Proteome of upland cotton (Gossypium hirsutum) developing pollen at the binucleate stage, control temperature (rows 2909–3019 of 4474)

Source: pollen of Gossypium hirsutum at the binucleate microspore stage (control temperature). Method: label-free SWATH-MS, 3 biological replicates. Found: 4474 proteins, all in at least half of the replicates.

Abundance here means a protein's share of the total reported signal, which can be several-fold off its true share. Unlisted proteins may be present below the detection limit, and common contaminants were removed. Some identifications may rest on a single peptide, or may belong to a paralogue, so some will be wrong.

{"gene_name": "LOC107951002", "accession": "A0A1U8NTR3", "description": "Acyl-[acyl-carrier-protein] desaturase", "amount (ppm)": 19}
{"gene_name": "LOC107927517", "accession": "A0A1U8LLN0", "description": "60S ribosomal protein L5 isoform X2", "amount (ppm)": 19}
{"gene_name": "LOC107900253", "accession": "A0A1U8ITM2", "description": "Aspartic proteinase 36", "amount (ppm)": 19}
{"gene_name": "AT1", "accession": "A7TUG5", "description": "AT-hook motif nuclear-localized protein", "amount (ppm)": 19}
{"gene_name": "A0A1U8HHB1", "accession": "A0A1U8HHB1", "description": "", "amount (ppm)": 19}
{"gene_name": "LOC107916254", "accession": "A0A1U8KER3", "description": "Flap endonuclease 1", "amount (ppm)": 19}
{"gene_name": "LOC107941550", "accession": "A0A1U8MYF6", "description": "Coiled-coil-helix-coiled-coil-helix domain-containing protein 10, mitochondrial", "amount (ppm)": 19}
{"gene_name": "LOC107911505", "accession": "A0A1U8JX21", "description": "C-terminal binding protein AN", "amount (ppm)": 19}
{"gene_name": "LOC107955363", "accession": "A0A1U8P5W6", "description": "Glucose-1-phosphate adenylyltransferase", "amount (ppm)": 19}
{"gene_name": "A0A1U8LYC7", "accession": "A0A1U8LYC7", "description": "", "amount (ppm)": 19}
{"gene_name": "LOC107953160", "accession": "A0A1U8NY55", "description": "Nuclear speckle splicing regulatory protein 1", "amount (ppm)": 19}
{"gene_name": "LOC107903724", "accession": "A0A1U8J4X7", "description": "Protein DJ-1 homolog B", "amount (ppm)": 19}
{"gene_name": "LOC107951259", "accession": "A0A1U8NRW6", "description": "Eukaryotic translation initiation factor 5A", "amount (ppm)": 19}
{"gene_name": "LOC107935162", "accession": "A0A1U8MCC4", "description": "Dihydrolipoamide acetyltransferase component of pyruvate dehydrogenase complex", "amount (ppm)": 19}
{"gene_name": "LOC107909070", "accession": "A0A1U8JT25", "description": "26S proteasome non-ATPase regulatory subunit 8 homolog A", "amount (ppm)": 19}
{"gene_name": "LOC107935333", "accession": "A0A1U8MCV8", "description": "Uncharacterized protein At2g39795, mitochondrial", "amount (ppm)": 19}
{"gene_name": "LOC107909900", "accession": "A0A1U8JWE6", "description": "Protein C2-DOMAIN ABA-RELATED 9 isoform X1", "amount (ppm)": 19}
{"gene_name": "A0A1U8KAU2", "accession": "A0A1U8KAU2", "description": "", "amount (ppm)": 19}
{"gene_name": "LOC107957225", "accession": "A0A1U8PAE3", "description": "Protein YIF1B", "amount (ppm)": 19}
{"gene_name": "LOC107904643", "accession": "A0A1U8JE88", "description": "Oleosin G", "amount (ppm)": 19}
{"gene_name": "LOC107920656", "accession": "A0A1U8KTZ9", "description": "Branched-chain-amino-acid aminotransferase-like protein 1", "amount (ppm)": 19}
{"gene_name": "POX6", "accession": "C9WF06", "description": "Peroxidase", "amount (ppm)": 19}
{"gene_name": "LOC107897074", "accession": "A0A1U8IID3", "description": "Vacuolar-processing enzyme", "amount (ppm)": 19}
{"gene_name": "LOC107933593", "accession": "A0A1U8M6P1", "description": "Cinnamoyl-CoA reductase-like SNL6", "amount (ppm)": 19}
{"gene_name": "LOC107890586", "accession": "A0A1U8HX31", "description": "Inosine triphosphate pyrophosphatase", "amount (ppm)": 19}
{"gene_name": "LOC107931028", "accession": "A0A1U8LY05", "description": "Glutamate decarboxylase", "amount (ppm)": 19}
{"gene_name": "LOC107888311", "accession": "A0A1U8HPA6", "description": "40S ribosomal protein S27", "amount (ppm)": 19}
{"gene_name": "LOC107893959", "accession": "A0A1U8IFI4", "description": "Dynamin-related protein 5A", "amount (ppm)": 19}
{"gene_name": "LOC107939191", "accession": "A0A1U8MMC9", "description": "Carbamoyl-phosphate synthase large chain, chloroplastic", "amount (ppm)": 19}
{"gene_name": "LOC107958648", "accession": "A0A1U8PIC4", "description": "Structural maintenance of chromosomes protein", "amount (ppm)": 19}
{"gene_name": "LOC107904429", "accession": "A0A1U8J7H8", "description": "Annexin", "amount (ppm)": 19}
{"gene_name": "LOC107945884", "accession": "A0A1U8NC54", "description": "Uncharacterized protein", "amount (ppm)": 19}
{"gene_name": "LOC107906321", "accession": "A0A1U8JKE4", "description": "alpha-glucosidase", "amount (ppm)": 19}
{"gene_name": "A0A1U8KBV9", "accession": "A0A1U8KBV9", "description": "", "amount (ppm)": 19}
{"gene_name": "LOC107959271", "accession": "A0A1U8PHS3", "description": "Biogenesis of lysosome-related organelles complex 1 subunit 7", "amount (ppm)": 19}
{"gene_name": "LOC107909194", "accession": "A0A1U8JV37", "description": "Uncharacterized protein At2g34160", "amount (ppm)": 19}
{"gene_name": "LOC107929117", "accession": "A0A1U8LN15", "description": "DUF7081 domain-containing protein", "amount (ppm)": 19}
{"gene_name": "A0A1U8PCD8", "accession": "A0A1U8PCD8", "description": "", "amount (ppm)": 19}
{"gene_name": "LOC107933969", "accession": "A0A1U8M8C0", "description": "Ribosomal protein", "amount (ppm)": 19}
{"gene_name": "LOC107891361", "accession": "A0A1U8I5Y1", "description": "Trafficking protein particle complex subunit", "amount (ppm)": 18}
{"gene_name": "LOC107903886", "accession": "A0A1U8J5C9", "description": "Probable acyl-activating enzyme 16, chloroplastic isoform X1", "amount (ppm)": 18}
{"gene_name": "LOC107904718", "accession": "A0A1U8J8K4", "description": "Annexin", "amount (ppm)": 18}
{"gene_name": "LOC107943968", "accession": "A0A1U8N2L0", "description": "60S acidic ribosomal protein P0", "amount (ppm)": 18}
{"gene_name": "LOC107927581", "accession": "A0A1U8LLU7", "description": "DNA gyrase subunit A, chloroplastic/mitochondrial", "amount (ppm)": 18}
{"gene_name": "LOC107940961", "accession": "A0A1U8MWM1", "description": "Signal peptidase complex catalytic subunit SEC11", "amount (ppm)": 18}
{"gene_name": "LOC107945917", "accession": "A0A1U8N8X7", "description": "Protein SLOW GREEN 1, chloroplastic", "amount (ppm)": 18}
{"gene_name": "LOC107930455", "accession": "A0A1U8LSR3", "description": "Transducin beta-like protein 2", "amount (ppm)": 18}
{"gene_name": "LOC107913599", "accession": "A0A1U8K5I4", "description": "T-complex protein 1 subunit eta", "amount (ppm)": 18}
{"gene_name": "LOC107940144", "accession": "A0A1U8MQD7", "description": "Lachrymatory-factor synthase", "amount (ppm)": 18}
{"gene_name": "LOC107949172", "accession": "A0A1U8NKL9", "description": "Uncharacterized isomerase BH0283", "amount (ppm)": 18}
{"gene_name": "LOC107905747", "accession": "A0A1U8JI21", "description": "UPF0047 protein YjbQ", "amount (ppm)": 18}
{"gene_name": "LOC107922802", "accession": "A0A1U8L1H0", "description": "Protease Do-like 1, chloroplastic", "amount (ppm)": 18}
{"gene_name": "LOC107907534", "accession": "A0A1U8JJJ2", "description": "Uncharacterized protein isoform X1", "amount (ppm)": 18}
{"gene_name": "LOC107959523", "accession": "A0A1U8PIR4", "description": "E3 ubiquitin-protein ligase RNF170", "amount (ppm)": 18}
{"gene_name": "LOC107957217", "accession": "A0A1U8PAI3", "description": "Protein CROWDED NUCLEI 1", "amount (ppm)": 18}
{"gene_name": "LOC107911814", "accession": "A0A1U8JY91", "description": "Vesicle transport v-SNARE 13 isoform X1", "amount (ppm)": 18}
{"gene_name": "LOC107933331", "accession": "A0A1U8M649", "description": "Small heat shock protein, chloroplastic", "amount (ppm)": 18}
{"gene_name": "atpB", "accession": "H9LIA0", "description": "ATP synthase subunit beta, chloroplastic", "amount (ppm)": 18}
{"gene_name": "LOC107957589", "accession": "U5L214", "description": "Floral homeotic protein PMADS 1-like", "amount (ppm)": 18}
{"gene_name": "LOC107945828", "accession": "A0A1U8NBZ1", "description": "Thioredoxin domain-containing protein PLP3B-like", "amount (ppm)": 18}
{"gene_name": "LOC107931910", "accession": "A0A1U8M137", "description": "Ubiquitin domain-containing protein DSK2a isoform X1", "amount (ppm)": 18}
{"gene_name": "LOC107899409", "accession": "A0A1U8IW32", "description": "Syntaxin-121", "amount (ppm)": 18}
{"gene_name": "LOC107929954", "accession": "A0A1U8LU91", "description": "40S ribosomal protein S3", "amount (ppm)": 18}
{"gene_name": "A0A1U8LTI2", "accession": "A0A1U8LTI2", "description": "", "amount (ppm)": 18}
{"gene_name": "LOC107938919", "accession": "A0A1U8MPY7", "description": "Glycosyltransferase", "amount (ppm)": 18}
{"gene_name": "LOC107896491", "accession": "A0A1U8IL96", "description": "Nudix hydrolase 14, chloroplastic", "amount (ppm)": 18}
{"gene_name": "LOC107958677", "accession": "A0A1U8PFL5", "description": "Nuclear pore complex protein NUP43", "amount (ppm)": 18}
{"gene_name": "LOC107958363", "accession": "A0A1U8PH25", "description": "Subtilisin-like protease SBT1.4", "amount (ppm)": 18}
{"gene_name": "LOC107931676", "accession": "A0A1U8LWZ5", "description": "CBS domain-containing protein CBSX1, chloroplastic isoform X2", "amount (ppm)": 18}
{"gene_name": "LOC107914611", "accession": "A0A1U8KEP7", "description": "Protein SGT1 homolog", "amount (ppm)": 18}
{"gene_name": "LOC107932150", "accession": "A0A1U8LYC4", "description": "Peptide-methionine (R)-S-oxide reductase", "amount (ppm)": 18}
{"gene_name": "LOC107938200", "accession": "A0A1U8MMM3", "description": "UDP-glucuronate decarboxylase", "amount (ppm)": 18}
{"gene_name": "LOC107908676", "accession": "A0A1U8JT02", "description": "5'-methylthioadenosine/S-adenosylhomocysteine nucleosidase", "amount (ppm)": 18}
{"gene_name": "LOC107951551", "accession": "A0A1U8NVX3", "description": "5'-nucleotidase domain-containing protein 4 isoform X2", "amount (ppm)": 18}
{"gene_name": "LOC107947504", "accession": "A0A1U8NF29", "description": "EG45-like domain containing protein 1", "amount (ppm)": 18}
{"gene_name": "LOC107936145", "accession": "A0A1U8MFG7", "description": "Pre-mRNA-processing factor 19", "amount (ppm)": 18}
{"gene_name": "LOC107937498", "accession": "A0A1U8MGA6", "description": "Nucleolar protein 10", "amount (ppm)": 18}
{"gene_name": "LOC107905507", "accession": "A0A1U8JBG1", "description": "Tubulin beta chain", "amount (ppm)": 18}
{"gene_name": "LOC107931074", "accession": "A0A1U8LUU8", "description": "Vesicle transport protein", "amount (ppm)": 18}
{"gene_name": "LOC107914651", "accession": "A0A1U8K9E8", "description": "Protein TRIGALACTOSYLDIACYLGLYCEROL 2, chloroplastic isoform X1", "amount (ppm)": 18}
{"gene_name": "LOC107900866", "accession": "A0A1U8IVH5", "description": "Peptidyl-prolyl cis-trans isomerase", "amount (ppm)": 18}
{"gene_name": "A0A1U8KR25", "accession": "A0A1U8KR25", "description": "", "amount (ppm)": 18}
{"gene_name": "A0A1U8NTM9", "accession": "A0A1U8NTM9", "description": "", "amount (ppm)": 18}
{"gene_name": "LOC107901226", "accession": "A0A1U8J358", "description": "Phosphatidylinositol/phosphatidylcholine transfer protein SFH12 isoform X2", "amount (ppm)": 18}
{"gene_name": "LOC107939573", "accession": "A0A1U8MS88", "description": "Glycine-rich domain-containing protein 1 isoform X1", "amount (ppm)": 18}
{"gene_name": "LOC107912149", "accession": "A0A1U8K3Z9", "description": "(+)-cis,trans-nepetalactol synthase NEPS2", "amount (ppm)": 18}
{"gene_name": "LOC107929812", "accession": "A0A1U8LUB1", "description": "Ferredoxin-thioredoxin reductase, variable chain", "amount (ppm)": 18}
{"gene_name": "LOC107909842", "accession": "A0A1U8JRV9", "description": "REF/SRPP-like protein At1g67360", "amount (ppm)": 18}
{"gene_name": "LOC107942552", "accession": "A0A1U8N1M7", "description": "Elongation factor 1-delta", "amount (ppm)": 18}
{"gene_name": "LOC107925529", "accession": "A0A1U8LAV8", "description": "Secoisolariciresinol dehydrogenase", "amount (ppm)": 18}
{"gene_name": "LOC107912776", "accession": "A0A1U8K243", "description": "Uncharacterized protein", "amount (ppm)": 18}
{"gene_name": "LOC107916305", "accession": "A0A1U8KEZ6", "description": "Peroxidase", "amount (ppm)": 18}
{"gene_name": "LOC107936989", "accession": "A0A1U8MEK6", "description": "Cytochrome b-c1 complex subunit 6", "amount (ppm)": 17}
{"gene_name": "LOC107950385", "accession": "A0A1U8NNZ9", "description": "Apoptotic chromatin condensation inducer in the nucleus", "amount (ppm)": 17}
{"gene_name": "LOC107912733", "accession": "A0A1U8K1U8", "description": "mannose-6-phosphate isomerase", "amount (ppm)": 17}
{"gene_name": "LOC107937391", "accession": "A0A1U8MJH0", "description": "DUF642 domain-containing protein", "amount (ppm)": 17}
{"gene_name": "LOC107938912", "accession": "A0A1U8MQ44", "description": "phosphoribosylformylglycinamidine synthase", "amount (ppm)": 17}
{"gene_name": "A0A1U8PGL5", "accession": "A0A1U8PGL5", "description": "", "amount (ppm)": 17}
{"gene_name": "LOC107932797", "accession": "A0A1U8M4C2", "description": "DNA-directed RNA polymerases II and IV subunit 5A", "amount (ppm)": 17}
{"gene_name": "A0A1U8PXC9", "accession": "A0A1U8PXC9", "description": "", "amount (ppm)": 17}
{"gene_name": "LOC107944078", "accession": "A0A1U8N6F4", "description": "Cullin-4", "amount (ppm)": 17}
{"gene_name": "LOC107939288", "accession": "A0A1U8MMM5", "description": "50S ribosomal protein L7/L12", "amount (ppm)": 17}
{"gene_name": "LOC107894742", "accession": "A0A1U8IBH9", "description": "Uncharacterized protein LOC107894742", "amount (ppm)": 17}
{"gene_name": "A0A1U8JEX8", "accession": "A0A1U8JEX8", "description": "", "amount (ppm)": 17}
{"gene_name": "LOC107903771", "accession": "A0A1U8J9T3", "description": "2-isopropylmalate synthase", "amount (ppm)": 17}
{"gene_name": "LOC107924635", "accession": "A0A1U8L7S3", "description": "Pyruvate kinase", "amount (ppm)": 17}
{"gene_name": "LOC107890826", "accession": "A0A1U8HY04", "description": "Cysteine and histidine-rich domain-containing protein RAR1", "amount (ppm)": 17}
{"gene_name": "LOC107910679", "accession": "A0A1U8JZF3", "description": "Prostaglandin E synthase 2", "amount (ppm)": 17}
{"gene_name": "LOC107954479", "accession": "A0A1U8P5N9", "description": "pyridoxal 5'-phosphate synthase", "amount (ppm)": 17}
{"gene_name": "LOC107914279", "accession": "A0A1U8KCE3", "description": "D-2-hydroxyglutarate dehydrogenase", "amount (ppm)": 17}
{"gene_name": "LOC107938269", "accession": "A0A1U8MMV7", "description": "SEC12-like protein 2", "amount (ppm)": 17}